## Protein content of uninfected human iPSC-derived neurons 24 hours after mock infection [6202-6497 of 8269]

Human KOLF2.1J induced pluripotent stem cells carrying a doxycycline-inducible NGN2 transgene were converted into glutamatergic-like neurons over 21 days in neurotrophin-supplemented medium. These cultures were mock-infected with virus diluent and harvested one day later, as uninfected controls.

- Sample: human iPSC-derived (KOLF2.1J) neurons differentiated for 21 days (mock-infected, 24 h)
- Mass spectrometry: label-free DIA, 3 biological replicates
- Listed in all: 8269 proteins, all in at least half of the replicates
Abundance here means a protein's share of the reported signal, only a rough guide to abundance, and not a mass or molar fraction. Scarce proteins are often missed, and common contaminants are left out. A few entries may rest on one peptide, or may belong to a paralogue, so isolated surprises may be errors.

- NOB1 – RNA-binding protein NOB1 [Q9ULX3] | 5 ppm, found in 2 of 3
- BRPF1 – Peregrin [P55201] | 5 ppm
- KAT2A – Histone acetyltransferase KAT2A [Q92830] | 5 ppm
- KRIT1 – Krev interaction trapped protein 1 [O00522] | 5 ppm
- GEMIN8 – Gem-associated protein 8 [Q9NWZ8] | 5 ppm
- ATP6V0A2 – V-type proton ATPase 116 kDa subunit a 2 [Q9Y487] | 5 ppm
- IGFBP5 – Insulin-like growth factor-binding protein 5 [P24593] | 5 ppm
- POLR3D – DNA-directed RNA polymerase III subunit RPC4 [P05423] | 5 ppm
- MFHAS1 – Malignant fibrous histiocytoma-amplified sequence 1 [Q9Y4C4] | 5 ppm
- EMSY – BRCA2-interacting transcriptional repressor EMSY [Q7Z589] | 5 ppm
- TNK2 – Activated CDC42 kinase 1 [Q07912] | 5 ppm
- DPM3 – Dolichol-phosphate mannosyltransferase subunit 3 [Q9P2X0] | 5 ppm
- FIGNL2 – Fidgetin-like protein 2 [A6NMB9] | 5 ppm
- TNRC6B – Trinucleotide repeat-containing gene 6B protein [Q9UPQ9] | 5 ppm
- MGME1 – Mitochondrial genome maintenance exonuclease 1 [Q9BQP7] | 5 ppm
- L3MBTL3 – Lethal(3)malignant brain tumor-like protein 3 [Q96JM7] | 5 ppm
- CUTC – Copper homeostasis protein cutC homolog [Q9NTM9] | 5 ppm
- ALPL – Alkaline phosphatase, tissue-nonspecific isozyme [P05186] | 5 ppm
- CES2 – Cocaine esterase [O00748] | 5 ppm
- FJX1 – Four-jointed box protein 1 [Q86VR8] | 5 ppm
- STAT2 – Signal transducer and activator of transcription 2 [P52630] | 5 ppm
- SQSTM1 – Sequestosome-1 [Q13501] | 5 ppm
- LAPTM4A – Lysosomal-associated transmembrane protein 4A [Q15012] | 4.9 ppm, found in 2 of 3
- SLC25A19 – Mitochondrial thiamine pyrophosphate carrier [Q9HC21] | 4.9 ppm
- CSRP2 – Cysteine and glycine-rich protein 2 [Q16527] | 4.9 ppm
- CLN8 – Protein CLN8 [Q9UBY8] | 4.9 ppm
- ZCCHC8 – Zinc finger CCHC domain-containing protein 8 [Q6NZY4] | 4.9 ppm
- TMEM178A – Transmembrane protein 178A [Q8NBL3] | 4.9 ppm
- HELZ – Probable helicase with zinc finger domain [P42694] | 4.9 ppm
- ZNF136/ZNF433/ZNF778/… – Zinc finger protein 136 [P52737] | 4.9 ppm
- NCOR1 – Nuclear receptor corepressor 1 [O75376] | 4.9 ppm
- SEPSECS – O-phosphoseryl-tRNA(Sec) selenium transferase [Q9HD40] | 4.9 ppm
- CDH6 – Cadherin-6 [P55285] | 4.9 ppm
- CTDSPL2 – CTD small phosphatase-like protein 2 [Q05D32] | 4.9 ppm
- SUDS3 – Sin3 histone deacetylase corepressor complex component SDS3 [Q9H7L9] | 4.9 ppm
- SPATA33 – Spermatogenesis-associated protein 33 [Q96N06] | 4.9 ppm
- OTUD7B – OTU domain-containing protein 7B [Q6GQQ9] | 4.9 ppm
- TGS1 – Trimethylguanosine synthase [Q96RS0] | 4.9 ppm
- MRPL50 – Large ribosomal subunit protein mL50 [Q8N5N7] | 4.9 ppm
- SYBU – Syntabulin [Q9NX95] | 4.9 ppm
- YPEL5 – Protein yippee-like 5 [P62699] | 4.9 ppm
- DSG2 – Desmoglein-2 [Q14126] | 4.8 ppm, found in 2 of 3
- DCAF11 – DDB1- and CUL4-associated factor 11 [Q8TEB1] | 4.8 ppm
- NRP2 – Neuropilin-2 [O60462] | 4.8 ppm
- CPQ – Carboxypeptidase Q [Q9Y646] | 4.8 ppm
- SAC3D1 – SAC3 domain-containing protein 1 [A6NKF1] | 4.8 ppm
- LARGE1 – Xylosyl- and glucuronyltransferase LARGE1 [O95461] | 4.8 ppm
- LRRC28 – Leucine-rich repeat-containing protein 28 [Q86X40] | 4.8 ppm
- RRP15 – RRP15-like protein [Q9Y3B9] | 4.8 ppm
- VPS13D – Intermembrane lipid transfer protein VPS13D [Q5THJ4] | 4.8 ppm
- HYAL2 – Hyaluronidase-2 [Q12891] | 4.8 ppm
- CDH11 – Cadherin-11 [P55287] | 4.8 ppm
- GTF2H1 – General transcription factor IIH subunit 1 [P32780] | 4.8 ppm
- RBFOX1 – RNA binding protein fox-1 homolog 1 [Q9NWB1] | 4.8 ppm
- URB1 – Nucleolar pre-ribosomal-associated protein 1 [O60287] | 4.8 ppm
- KIN – DNA/RNA-binding protein KIN17 [O60870] | 4.8 ppm
- NFX1 – Transcriptional repressor NF-X1 [Q12986] | 4.8 ppm
- GTF2H2/GTF2H2C – General transcription factor IIH subunit 2 [Q13888] | 4.8 ppm
- MINDY2 – Ubiquitin carboxyl-terminal hydrolase MINDY-2 [Q8NBR6] | 4.8 ppm
- YAF2 – YY1-associated factor 2 [Q8IY57] | 4.8 ppm
- SIRT6 – NAD-dependent protein deacylase sirtuin-6 [Q8N6T7] | 4.8 ppm
- RAB31 – Ras-related protein Rab-31 [Q13636] | 4.8 ppm
- CCNL1 – Cyclin-L1 [Q9UK58] | 4.8 ppm
- ZNF358 – Zinc finger protein 358 [Q9NW07] | 4.8 ppm
- USB1 – U6 snRNA phosphodiesterase 1 [Q9BQ65] | 4.8 ppm
- WWOX – WW domain-containing oxidoreductase [Q9NZC7] | 4.8 ppm
- TDRD3 – Tudor domain-containing protein 3 [Q9H7E2] | 4.8 ppm
- RGMB – Repulsive guidance molecule B [Q6NW40] | 4.8 ppm
- TMCC2 – Transmembrane and coiled-coil domains protein 2 [O75069] | 4.8 ppm
- PCBD1 – Pterin-4-alpha-carbinolamine dehydratase [P61457] | 4.8 ppm, found in 2 of 3
- NDST1 – Bifunctional heparan sulfate N-deacetylase/N-sulfotransferase 1 [P52848] | 4.8 ppm
- NEK3 – Serine/threonine-protein kinase Nek3 [P51956] | 4.8 ppm
- VPS37D – Vacuolar protein sorting-associated protein 37D [Q86XT2] | 4.8 ppm
- TMEM120B – Transmembrane protein 120B [A0PK00] | 4.7 ppm
- PIGA – Phosphatidylinositol N-acetylglucosaminyltransferase subunit A [P37287] | 4.7 ppm
- PAN2 – PAN2-PAN3 deadenylation complex catalytic subunit PAN2 [Q504Q3] | 4.7 ppm
- CHCHD2P9/CHCHD2 – Putative coiled-coil-helix-coiled-coil-helix domain-containing protein CHCHD2P9, mitochondrial [Q5T1J5] | 4.7 ppm
- KNDC1 – Kinase non-catalytic C-lobe domain-containing protein 1 [Q76NI1] | 4.7 ppm
- PPIL2 – RING-type E3 ubiquitin-protein ligase PPIL2 [Q13356] | 4.7 ppm
- DENND5B – DENN domain-containing protein 5B [Q6ZUT9] | 4.7 ppm
- PBXIP1 – Pre-B-cell leukemia transcription factor-interacting protein 1 [Q96AQ6] | 4.7 ppm
- MAP2K3 – Dual specificity mitogen-activated protein kinase kinase 3 [P46734] | 4.7 ppm
- R3HDM2 – R3H domain-containing protein 2 [Q9Y2K5] | 4.7 ppm
- CCNH – Cyclin-H [P51946] | 4.7 ppm
- CCDC86 – Coiled-coil domain-containing protein 86 [Q9H6F5] | 4.7 ppm
- UBE2G2 – Ubiquitin-conjugating enzyme E2 G2 [P60604] | 4.7 ppm
- MTSS1 – Protein MTSS 1 [O43312] | 4.7 ppm
- HTRA1 – Serine protease HTRA1 [Q92743] | 4.7 ppm
- LIMCH1 – LIM and calponin homology domains-containing protein 1 [Q9UPQ0] | 4.7 ppm
- PRSS35 – Inactive serine protease 35 [Q8N3Z0] | 4.7 ppm
- FBXO6 – F-box only protein 6 [Q9NRD1] | 4.7 ppm
- SLC24A3 – Sodium/potassium/calcium exchanger 3 [Q9HC58] | 4.7 ppm
- UQCC5 – Ubiquinol-cytochrome c reductase complex assembly factor 5 [Q8WVI0] | 4.7 ppm
- TRIP13 – Pachytene checkpoint protein 2 homolog [Q15645] | 4.7 ppm
- LZTFL1 – Leucine zipper transcription factor-like protein 1 [Q9NQ48] | 4.7 ppm
- DDX25 – ATP-dependent RNA helicase DDX25 [Q9UHL0] | 4.7 ppm
- ZKSCAN1 – Zinc finger protein with KRAB and SCAN domains 1 [P17029] | 4.7 ppm
- LLGL2 – LLGL scribble cell polarity complex component 2 [Q6P1M3] | 4.7 ppm, found in 2 of 3
- RRAGB – Ras-related GTP-binding protein B [Q5VZM2] | 4.7 ppm
- TSPYL1 – Testis-specific Y-encoded-like protein 1 [Q9H0U9] | 4.7 ppm
- PRSS3 – Trypsin-3 [P35030] | 4.7 ppm, found in 2 of 3
- EBF2 – Transcription factor COE2 [Q9HAK2] | 4.7 ppm
- RPS6KA6 – Ribosomal protein S6 kinase alpha-6 [Q9UK32] | 4.7 ppm
- RNFT2 – E3 ubiquitin-protein ligase RNFT2 [Q96EX2] | 4.7 ppm
- QPCT – Glutaminyl-peptide cyclotransferase [Q16769] | 4.6 ppm
- PRKG2 – cGMP-dependent protein kinase 2 [Q13237] | 4.6 ppm
- ASIC4 – Acid-sensing ion channel 4 [Q96FT7] | 4.6 ppm
- ZFYVE27 – Protrudin [Q5T4F4] | 4.6 ppm
- CYP7B1 – Cytochrome P450 7B1 [O75881] | 4.6 ppm
- ZNF281 – Zinc finger protein 281 [Q9Y2X9] | 4.6 ppm
- PLEKHB2 – Pleckstrin homology domain-containing family B member 2 [Q96CS7] | 4.6 ppm
- GEMIN7 – Gem-associated protein 7 [Q9H840] | 4.6 ppm
- CHSY1 – Chondroitin sulfate synthase 1 [Q86X52] | 4.6 ppm
- EEF1AKMT2 – EEF1A lysine methyltransferase 2 [Q5JPI9] | 4.6 ppm
- KIAA1671 – Uncharacterized protein KIAA1671 [Q9BY89] | 4.6 ppm
- PCDHA4 – Protocadherin alpha-4 [Q9UN74] | 4.6 ppm
- DUS3L – tRNA-dihydrouridine(47) synthase [NAD(P)(+)]-like [Q96G46] | 4.6 ppm
- SHANK3 – SH3 and multiple ankyrin repeat domains protein 3 [Q9BYB0] | 4.6 ppm
- NAPEPLD – N-acyl-phosphatidylethanolamine-hydrolyzing phospholipase D [Q6IQ20] | 4.6 ppm
- C9orf78 – Splicing factor C9orf78 [Q9NZ63] | 4.6 ppm
- RIMKLB – Beta-citrylglutamate synthase B [Q9ULI2] | 4.6 ppm
- SOWAHC – Ankyrin repeat domain-containing protein SOWAHC [Q53LP3] | 4.6 ppm
- NVL – Nuclear valosin-containing protein-like [O15381] | 4.6 ppm
- SUPT20H – Transcription factor SPT20 homolog [Q8NEM7] | 4.6 ppm
- ABT1 – Activator of basal transcription 1 [Q9ULW3] | 4.6 ppm
- NUDT8 – Mitochondrial coenzyme A diphosphatase NUDT8 [Q8WV74] | 4.6 ppm
- MMGT1 – ER membrane protein complex subunit 5 [Q8N4V1] | 4.6 ppm
- CCDC71 – Coiled-coil domain-containing protein 71 [Q8IV32] | 4.6 ppm
- GATAD1 – GATA zinc finger domain-containing protein 1 [Q8WUU5] | 4.6 ppm
- RPP25L – Ribonuclease P protein subunit p25-like protein [Q8N5L8] | 4.6 ppm
- GORASP1 – Golgi reassembly-stacking protein 1 [Q9BQQ3] | 4.5 ppm
- HIGD1C/HIGD1A – HIG1 domain family member 1C [A8MV81] | 4.5 ppm
- OBI1 – ORC ubiquitin ligase 1 [Q5W0B1] | 4.5 ppm
- KLHDC4 – Kelch domain-containing protein 4 [Q8TBB5] | 4.5 ppm
- PIP5KL1 – Phosphatidylinositol 4-phosphate 5-kinase-like protein 1 [Q5T9C9] | 4.5 ppm
- JPH4 – Junctophilin-4 [Q96JJ6] | 4.5 ppm
- SELENOO – Protein adenylyltransferase SelO, mitochondrial [Q9BVL4] | 4.5 ppm
- WDR89 – WD repeat-containing protein 89 [Q96FK6] | 4.5 ppm
- CACNG8 – Voltage-dependent calcium channel gamma-8 subunit [Q8WXS5] | 4.5 ppm
- CHRNB4 – Neuronal acetylcholine receptor subunit beta-4 [P30926] | 4.5 ppm
- RNF152 – E3 ubiquitin-protein ligase RNF152 [Q8N8N0] | 4.5 ppm, found in 2 of 3
- USP25 – Ubiquitin carboxyl-terminal hydrolase 25 [Q9UHP3] | 4.5 ppm
- MARCHF11 – E3 ubiquitin-protein ligase MARCHF11 [A6NNE9] | 4.5 ppm
- MTRF1L – Peptide chain release factor 1-like, mitochondrial [Q9UGC7] | 4.5 ppm
- USP3 – Ubiquitin carboxyl-terminal hydrolase 3 [Q9Y6I4] | 4.5 ppm
- FHOD3 – FH1/FH2 domain-containing protein 3 [Q2V2M9] | 4.5 ppm
- PNMA8A – Paraneoplastic antigen-like protein 8A [Q86V59] | 4.5 ppm
- B4GALNT4 – N-acetyl-beta-glucosaminyl-glycoprotein 4-beta-N-acetylgalactosaminyltransferase 1 [Q76KP1] | 4.5 ppm
- TCEAL4 – Transcription elongation factor A protein-like 4 [Q96EI5] | 4.5 ppm
- ABHD4 – (Lyso)-N-acylphosphatidylethanolamine lipase [Q8TB40] | 4.5 ppm
- RASSF5 – Ras association domain-containing protein 5 [Q8WWW0] | 4.5 ppm
- ZNF830 – Zinc finger protein 830 [Q96NB3] | 4.5 ppm
- DHRSX – Polyprenol dehydrogenase [Q8N5I4] | 4.5 ppm
- TMEM130 – Transmembrane protein 130 [Q8N3G9] | 4.5 ppm
- FAM118A – Protein FAM118A [Q9NWS6] | 4.5 ppm
- HSD11B1L – Hydroxysteroid 11-beta-dehydrogenase 1-like protein [Q7Z5J1] | 4.5 ppm
- INPP5E – Phosphatidylinositol polyphosphate 5-phosphatase type IV [Q9NRR6] | 4.5 ppm
- RCOR1 – REST corepressor 1 [Q9UKL0] | 4.5 ppm
- KLHL8 – Kelch-like protein 8 [Q9P2G9] | 4.5 ppm, found in 2 of 3
- PARP16 – Protein mono-ADP-ribosyltransferase PARP16 [Q8N5Y8] | 4.5 ppm
- TRPC4AP – Short transient receptor potential channel 4-associated protein [Q8TEL6] | 4.5 ppm
- YOD1 – Ubiquitin thioesterase OTU1 [Q5VVQ6] | 4.4 ppm
- TRPM3 – Transient receptor potential cation channel subfamily M member 3 [Q9HCF6] | 4.4 ppm
- PRSS23 – Serine protease 23 [O95084] | 4.4 ppm
- DGKI – Diacylglycerol kinase iota [O75912] | 4.4 ppm
- RGP1 – RAB6A-GEF complex partner protein 2 [Q92546] | 4.4 ppm
- BCKDK – Branched-chain alpha-ketoacid dehydrogenase kinase [O14874] | 4.4 ppm
- MTERF4 – Transcription termination factor 4, mitochondrial [Q7Z6M4] | 4.4 ppm
- FADD – FAS-associated death domain protein [Q13158] | 4.4 ppm
- PLEKHF1 – Pleckstrin homology domain-containing family F member 1 [Q96S99] | 4.4 ppm
- ITFG2 – KICSTOR complex protein ITFG2 [Q969R8] | 4.4 ppm
- PHF3 – PHD finger protein 3 [Q92576] | 4.4 ppm
- ATRNL1 – Attractin-like protein 1 [Q5VV63] | 4.4 ppm
- TBC1D1 – TBC1 domain family member 1 [Q86TI0] | 4.4 ppm
- HNF1B/HNF1A/HMBOX1 – Hepatocyte nuclear factor 1-beta [P35680] | 4.4 ppm
- TXNL4B – Thioredoxin-like protein 4B [Q9NX01] | 4.4 ppm
- RALGDS – Ral guanine nucleotide dissociation stimulator [Q12967] | 4.4 ppm
- ZDHHC6 – Palmitoyltransferase ZDHHC6 [Q9H6R6] | 4.4 ppm
- BTBD1/BTBD2 – BTB/POZ domain-containing protein 1 [Q9H0C5] | 4.4 ppm
- PEX6 – Peroxisomal ATPase PEX6 [Q13608] | 4.4 ppm
- GMEB2/GMEB1 – Glucocorticoid modulatory element-binding protein 2 [Q9UKD1] | 4.4 ppm
- KHNYN – Protein KHNYN [O15037] | 4.4 ppm
- TBC1D16 – TBC1 domain family member 16 [Q8TBP0] | 4.4 ppm
- CLK1 – Dual specificity protein kinase CLK1 [P49759] | 4.4 ppm
- ELAC1 – Zinc phosphodiesterase ELAC protein 1 [Q9H777] | 4.4 ppm
- RBCK1 – RanBP-type and C3HC4-type zinc finger-containing protein 1 [Q9BYM8] | 4.4 ppm
- EXT1 – Exostosin-1 [Q16394] | 4.4 ppm
- CTU1 – Cytoplasmic tRNA 2-thiolation protein 1 [Q7Z7A3] | 4.4 ppm
- RAB11FIP5 – Rab11 family-interacting protein 5 [Q9BXF6] | 4.4 ppm
- VPS72 – Vacuolar protein sorting-associated protein 72 homolog [Q15906] | 4.4 ppm
- PXDN – Peroxidasin homolog [Q92626] | 4.4 ppm
- RNF213 – E3 ubiquitin-protein ligase RNF213 [Q63HN8] | 4.4 ppm
- PIGQ – Phosphatidylinositol N-acetylglucosaminyltransferase subunit Q [Q9BRB3] | 4.4 ppm
- HCN1 – Potassium/sodium hyperpolarization-activated cyclic nucleotide-gated channel 1 [O60741] | 4.4 ppm
- FBXL12 – F-box/LRR-repeat protein 12 [Q9NXK8] | 4.4 ppm
- CDIP1 – Cell death-inducing p53-target protein 1 [Q9H305] | 4.4 ppm, found in 2 of 3
- NRDE2 – Nuclear exosome regulator NRDE2 [Q9H7Z3] | 4.4 ppm
- CROT – Peroxisomal carnitine O-octanoyltransferase [Q9UKG9] | 4.4 ppm
- OGFOD3 – 2-oxoglutarate and iron-dependent oxygenase domain-containing protein 3 [Q6PK18] | 4.4 ppm
- DENND4A – C-myc promoter-binding protein [Q7Z401] | 4.4 ppm
- POU6F2 – POU domain, class 6, transcription factor 2 [P78424] | 4.3 ppm
- PAXX – Protein PAXX [Q9BUH6] | 4.3 ppm
- VAMP4 – Vesicle-associated membrane protein 4 [O75379] | 4.3 ppm
- WSB2 – WD repeat and SOCS box-containing protein 2 [Q9NYS7] | 4.3 ppm
- SGSH – N-sulphoglucosamine sulphohydrolase [P51688] | 4.3 ppm
- MIB2 – E3 ubiquitin-protein ligase MIB2 [Q96AX9] | 4.3 ppm
- CCDC158 – Coiled-coil domain-containing protein 158 [Q5M9N0] | 4.3 ppm, found in 2 of 3
- SLITRK4 – SLIT and NTRK-like protein 4 [Q8IW52] | 4.3 ppm
- FCHO2 – F-BAR domain only protein 2 [Q0JRZ9] | 4.3 ppm
- ADI1 – Acireductone dioxygenase [Q9BV57] | 4.3 ppm
- HDAC11 – Histone deacetylase 11 [Q96DB2] | 4.3 ppm, found in 2 of 3
- CHST15 – Carbohydrate sulfotransferase 15 [Q7LFX5] | 4.3 ppm
- ZFAND6 – AN1-type zinc finger protein 6 [Q6FIF0] | 4.3 ppm
- SLCO3A1 – Solute carrier organic anion transporter family member 3A1 [Q9UIG8] | 4.3 ppm
- TDRD7 – Tudor domain-containing protein 7 [Q8NHU6] | 4.3 ppm
- VMA22 – Vacuolar ATPase assembly protein VMA22 [Q96NT0] | 4.3 ppm
- RNF149 – E3 ubiquitin-protein ligase RNF149 [Q8NC42] | 4.3 ppm
- PSME3IP1 – PSME3-interacting protein [Q9GZU8] | 4.3 ppm
- DCAF15 – DDB1- and CUL4-associated factor 15 [Q66K64] | 4.3 ppm
- SETD7 – Histone-lysine N-methyltransferase SETD7 [Q8WTS6] | 4.3 ppm
- ESRRG – Estrogen-related receptor gamma [P62508] | 4.3 ppm
- MIA2/CTAGE1 – Melanoma inhibitory activity protein 2 [Q96PC5] | 4.3 ppm
- SWAP70 – Switch-associated protein 70 [Q9UH65] | 4.3 ppm
- PCDH8 – Protocadherin-8 [O95206] | 4.3 ppm
- TACC1 – Transforming acidic coiled-coil-containing protein 1 [O75410] | 4.3 ppm
- AFTPH – Aftiphilin [Q6ULP2] | 4.3 ppm
- FCSK – L-fucose kinase [Q8N0W3] | 4.3 ppm
- PMS2 – Mismatch repair endonuclease PMS2 [P54278] | 4.3 ppm
- SNX13 – Sorting nexin-13 [Q9Y5W8] | 4.3 ppm
- NLGN1 – Neuroligin-1 [Q8N2Q7] | 4.3 ppm
- PCMTD1 – Protein-L-isoaspartate O-methyltransferase domain-containing protein 1 [Q96MG8] | 4.3 ppm
- FNIP1/FNIP2 – Folliculin-interacting protein 1 [Q8TF40] | 4.3 ppm
- ESF1 – ESF1 homolog [Q9H501] | 4.3 ppm
- KDM8 – Bifunctional peptidase and arginyl-hydroxylase JMJD5 [Q8N371] | 4.3 ppm
- ZNF687 – Zinc finger protein 687 [Q8N1G0] | 4.3 ppm
- CHAC2 – Glutathione-specific gamma-glutamylcyclotransferase 2 [Q8WUX2] | 4.3 ppm
- SGSM1 – Small G protein signaling modulator 1 [Q2NKQ1] | 4.3 ppm
- MBTPS2 – Membrane-bound transcription factor site-2 protease [O43462] | 4.3 ppm
- TTC38 – Tetratricopeptide repeat protein 38 [Q5R3I4] | 4.3 ppm
- THAP12 – 52 kDa repressor of the inhibitor of the protein kinase [O43422] | 4.2 ppm
- MAP3K3 – Mitogen-activated protein kinase kinase kinase 3 [Q99759] | 4.2 ppm
- PPAN – Suppressor of SWI4 1 homolog [Q9NQ55] | 4.2 ppm
- PIP5K1A – Phosphatidylinositol 4-phosphate 5-kinase type-1 alpha [Q99755] | 4.2 ppm
- MIF4GD – MIF4G domain-containing protein [A9UHW6] | 4.2 ppm
- EFCAB7 – EF-hand calcium-binding domain-containing protein 7 [A8K855] | 4.2 ppm
- GPATCH11 – G patch domain-containing protein 11 [Q8N954] | 4.2 ppm
- CASD1 – N-acetylneuraminate (7)9-O-acetyltransferase [Q96PB1] | 4.2 ppm
- ZC3H12C – Probable ribonuclease ZC3H12C [Q9C0D7] | 4.2 ppm
- NCAPG – Condensin complex subunit 3 [Q9BPX3] | 4.2 ppm
- PGPEP1 – Pyroglutamyl-peptidase 1 [Q9NXJ5] | 4.2 ppm
- BARGIN/SH3BP1 – Bargin [Q6ZT62] | 4.2 ppm
- TFPI2 – Tissue factor pathway inhibitor 2 [P48307] | 4.2 ppm
- GRM7 – Metabotropic glutamate receptor 7 [Q14831] | 4.2 ppm
- UBE2F – NEDD8-conjugating enzyme UBE2F [Q969M7] | 4.2 ppm
- HGH1 – Protein HGH1 homolog [Q9BTY7] | 4.2 ppm
- DLGAP3 – Disks large-associated protein 3 [O95886] | 4.2 ppm
- MFSD5 – Molybdate-anion transporter [Q6N075] | 4.2 ppm
- SNX8 – Sorting nexin-8 [Q9Y5X2] | 4.2 ppm
- AQP11 – Aquaporin-11 [Q8NBQ7] | 4.2 ppm
- NOA1 – Nitric oxide-associated protein 1 [Q8NC60] | 4.2 ppm
- AMMECR1L – AMMECR1-like protein [Q6DCA0] | 4.2 ppm
- HEMK2 – Methyltransferase HEMK2 [Q9Y5N5] | 4.2 ppm
- HPR/HP – Haptoglobin-related protein [P00739] | 4.2 ppm
- ORC2 – Origin recognition complex subunit 2 [Q13416] | 4.2 ppm
- KMT2D – Histone-lysine N-methyltransferase 2D [O14686] | 4.2 ppm
- TMEM59L – Transmembrane protein 59-like [Q9UK28] | 4.2 ppm
- RPF1 – Ribosome production factor 1 [Q9H9Y2] | 4.2 ppm
- LRRC73 – Leucine-rich repeat-containing protein 73 [Q5JTD7] | 4.2 ppm
- EYA3 – Protein phosphatase EYA3 [Q99504] | 4.2 ppm
- FBXW8 – F-box/WD repeat-containing protein 8 [Q8N3Y1] | 4.2 ppm
- PDK2 – [Pyruvate dehydrogenase (acetyl-transferring)] kinase isozyme 2, mitochondrial [Q15119] | 4.2 ppm, found in 2 of 3
- IFRD1 – Interferon-related developmental regulator 1 [O00458] | 4.2 ppm
- KCTD9 – BTB/POZ domain-containing protein KCTD9 [Q7L273] | 4.2 ppm
- CNEP1R1 – Nuclear envelope phosphatase-regulatory subunit 1 [Q8N9A8] | 4.2 ppm
- FBXL17 – F-box/LRR-repeat protein 17 [Q9UF56] | 4.2 ppm
- PBK – Lymphokine-activated killer T-cell-originated protein kinase [Q96KB5] | 4.2 ppm
- MMP3 – Stromelysin-1 [P08254] | 4.2 ppm, found in 2 of 3
- PXMP2 – Peroxisomal membrane protein 2 [Q9NR77] | 4.2 ppm
- DCAF16 – DDB1- and CUL4-associated factor 16 [Q9NXF7] | 4.2 ppm
- ALKBH6 – Probable RNA/DNA demethylase ALKBH6 [Q3KRA9] | 4.2 ppm
- SYS1 – Protein SYS1 homolog [Q8N2H4] | 4.2 ppm
- TNR – Tenascin-R [Q92752] | 4.2 ppm
- FBLIM1 – Filamin-binding LIM protein 1 [Q8WUP2] | 4.1 ppm
- TPBG – Trophoblast glycoprotein [Q13641] | 4.1 ppm
- CNOT4 – CCR4-NOT transcription complex subunit 4 [O95628] | 4.1 ppm
- CHPF – Chondroitin sulfate synthase 2 [Q8IZ52] | 4.1 ppm
- FANCI – Fanconi anemia group I protein [Q9NVI1] | 4.1 ppm
- RAD1 – Cell cycle checkpoint protein RAD1 [O60671] | 4.1 ppm
- EPS15 – Epidermal growth factor receptor substrate 15 [P42566] | 4.1 ppm
- LSM11 – U7 snRNA-associated Sm-like protein LSm11 [P83369] | 4.1 ppm
- TMEM161B – Transmembrane protein 161B [Q8NDZ6] | 4.1 ppm
- LSM10 – U7 snRNA-associated Sm-like protein LSm10 [Q969L4] | 4.1 ppm
- VPS54 – Vacuolar protein sorting-associated protein 54 [Q9P1Q0] | 4.1 ppm
- CBX4 – E3 SUMO-protein ligase CBX4 [O00257] | 4.1 ppm
- GTPBP2 – GTP-binding protein 2 [Q9BX10] | 4.1 ppm
- LYRM2 – LYR motif-containing protein 2 [Q9NU23] | 4.1 ppm